Title: Phosphatidylinositol-binding clathrin assembly protein (picalma), Danio rerio

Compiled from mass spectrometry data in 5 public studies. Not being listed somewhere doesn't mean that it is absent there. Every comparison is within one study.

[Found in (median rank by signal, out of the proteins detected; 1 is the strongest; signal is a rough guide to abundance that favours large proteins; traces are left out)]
• atrium: no. 2200 of 5300 (1 study)
• ventricle: no. 2200 of 5000 (1 study)
• embryo: no. 2600 of 5700 (2 studies, 1800 to 3500)
• liver: no. 2900 of 5200 (1 study)
• larval trunk: no. 3500 of 5700 (1 study)